## SLC35C1 – GDP-fucose transporter 1, Homo sapiens [Q96A29]

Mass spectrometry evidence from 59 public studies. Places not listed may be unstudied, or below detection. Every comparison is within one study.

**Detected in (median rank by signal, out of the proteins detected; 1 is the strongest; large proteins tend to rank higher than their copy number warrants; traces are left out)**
- SW1463 cells — no. 2500 of 8600 (1 study)
- soleus muscle — no. 2100 of 5800 (1 study)
- HCT-15 cells — no. 2100 of 5400 (1 study)
- IMR-90 cells — no. 2600 of 7500 (1 study)
- SW620 cells — no. 2500 of 6800 (1 study)
- jejunal enterocytes — no. 2400 of 6200 (1 study)
- KM12C cells — no. 2600 of 6800 (1 study)
- liver — no. 2500 of 5600 (3 studies, 2000 to 3100)
- patient-derived tumoroids — no. 2900 of 6600 (1 study)
- blastocyst — no. 2700 of 5800 (1 study)
- liver spheroids — no. 2800 of 5900 (1 study)
- jejunal enteroids — no. 3100 of 6700 (1 study)
- jejunal mucosa — no. 3100 of 6400 (1 study)
- iPSC-derived endothelial cells — no. 3300 of 6700 (1 study)
- intestinal organoid monolayers (Homo sapiens with microbial community) — no. 3200 of 6300 (1 study)
- Hep3B2.1-7 cells — no. 3300 of 6600 (1 study)
- placenta barrier model — no. 3400 of 7000 (1 study)
- cholangiocytes — no. 3600 of 7500 (1 study)
- KM12SM cells — no. 3600 of 6700 (1 study)
- iPSC-derived dopaminergic neurons — no. 4200 of 8800 (1 study)
- gastric cancer cell lines — no. 3900 of 7500 (1 study)
- hepatic stellate cells — no. 3800 of 6400 (1 study)
- HUVEC — no. 3700 of 6000 (1 study)
- hepatocytes — no. 3500 of 5200 (1 study)
- SW480 cells — no. 4300 of 8000 (2 studies, 4300 to 4400)
- PSN1 cells — no. 4600 of 8900 (1 study)
- HCT116 cells — no. 4200 of 7100 (2 studies, 2600 to 5700)
- proximal tubular epithelial cells — no. 4000 of 6400 (1 study)
- N/TERT-1 keratinocytes — no. 4200 of 6900 (1 study)
- T47D cells — no. 3900 of 5900 (1 study)
- cultured cancer cells — no. 4700 of 8300 (1 study)
- HT-29 cells — no. 5000 of 9400 (2 studies)
- MCF7 and T47D cells — no. 4400 of 7400 (1 study)
- MCF10A cells — no. 4500 of 6800 (2 studies, 4300 to 4600)
- HepG2 cells — no. 5000 of 8400 (4 studies, 4100 to 5600)
- organotypic epidermis — no. 4600 of 6700 (1 study)
- AsPC-1 cells — no. 4700 of 6700 (1 study)
- CD4+ T cells — no. 5100 of 7700 (1 study)
- MDA-MB-231 cells — no. 5600 of 8300 (2 studies, 5000 to 6100)
- D283 Med cells — no. 6600 of 9600 (1 study)

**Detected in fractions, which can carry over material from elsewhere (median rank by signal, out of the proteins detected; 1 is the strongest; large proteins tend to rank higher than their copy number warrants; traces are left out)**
- A549 cells, late endosomes (Homo sapiens with Influenza A virus) — no. 1300 of 7200 (1 study)
- A549 cells, early endosomes (Homo sapiens with Influenza A virus) — no. 1700 of 7400 (1 study)

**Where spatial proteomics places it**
- Golgi apparatus — U2OS cells

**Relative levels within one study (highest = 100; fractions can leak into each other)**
- pleura cancer cell lines 100, thyroid cancer cells 79, biliary tract cancer cell lines 67, large intestine cancer cell lines 67, down to haematopoietic and lymphoid cancer cell lines 31
- HCC70 cells 100, MCF7 cells 84, HCC1954 cells 73, BT-549 cells 59, down to HCC1569 cells 38
- MCF7 cells 100, SUM149PT cells 91, HCC1419 cells 82, T47D cells 60, down to CAL-51 cells 52
- TALL-104 cells 100, CCRF-HSB-2 cells 68, A3 cells 62, DND-41 cells 52, down to 380 cells 21
- iPSC-derived endothelial cells 100, HUVEC 77, induced pluripotent stem cells 15

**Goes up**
- ancestral SARS-CoV-2 (3 days) vs not infected, in human Calu-3 lung adenocarcinoma cells: 1.6x (n=3)
- Torin plus ATR inhibitor vs Torin alone, in cultured human cells (FamC set): 1.4x (n=4)
- ATG12 knockout vs wild type, in day-12 induced neurons derived from human H9 embryonic stem cells: 1.3x (n=3)
- iPSC-derived endothelial cells (day 21) vs undifferentiated iPSCs, in human iPSC-derived endothelial cells vs human induced pluripotent stem cells: 6.9x (n=3)
- erdafitinib-resistant vs parental, in human JMSU1 bladder cancer cells: 1.8x (n=3)
- compound T (48 h) vs DMSO, in human LNCaP cells: 2.2x (n=3)
- 10 µM TBBPA vs DMSO (8 days), in in vitro differentiated human SGBS adipocytes: 2.2x (n=4)
- 10 µM TCBPA vs DMSO (8 days), in in vitro differentiated human SGBS adipocytes: 1.6x (n=4)
- differentiation for 10 days vs undifferentiated, wild type, in human SH-SY5Y neuroblastoma cells: 1.6x (n=3)

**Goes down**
- ITM2B knockdown vs control, in migrasomes purified from human 786-O renal carcinoma cells: 1.5x (n=3)
- PNPLA3-I148M vs wild-type PNPLA3, in human Hep3B hepatoma cells with endogenous PNPLA3 (HiBiT-tagged): 1.3x (n=8)
- PNPLA3-I148M vs wild-type PNPLA3, both treated with oleic acid for 16 h, in human Hep3B hepatoma cells with endogenous PNPLA3 (HiBiT-tagged): 1.4x (n=8)
- iPSC 201B7 vs parental dermal fibroblasts, in human induced pluripotent stem cells 201B7 vs human dermal fibroblasts HDF1388 in culture: 1.7x (n=3)

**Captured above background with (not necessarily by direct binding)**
- wild-type envelope pull-down vs control pull-down, in anti-FLAG pull-downs from human HaCaT keratinocytes expressing FLAG-tagged dengue virus envelope protein: 13x (n=3)
- E273T envelope pull-down vs control pull-down, in anti-FLAG pull-downs from human HaCaT keratinocytes expressing FLAG-tagged dengue virus envelope protein: 23x (n=3)
- wild-type envelope pull-down vs control pull-down, in anti-FLAG pull-downs from human Huh7 cells expressing FLAG-tagged dengue virus envelope protein: quantified only in Huh7 WT E (n=3)

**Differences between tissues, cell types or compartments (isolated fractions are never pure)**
- membrane/organelle fraction vs cytosol, resting cells, in Homo sapiens CD4+ T cells: 5.2x higher (n=3)
- HUVECs vs iPSCs, in Homo sapiens: 4.8x higher (n=3)

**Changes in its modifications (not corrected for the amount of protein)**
- K359 ubiquitination (GlyGly-Lys) (Q96A29): SARS-CoV-2 infection (24 h) vs mock, in human A549-ACE2 cells: quantified only in SARS-CoV-2 24 h (n=4)
- S353 phosphorylation (Q96A29): 8 days vs 0 min of differentiation, in human pluripotent stem cells differentiating into cerebral organoids: 2.3x higher (n=4)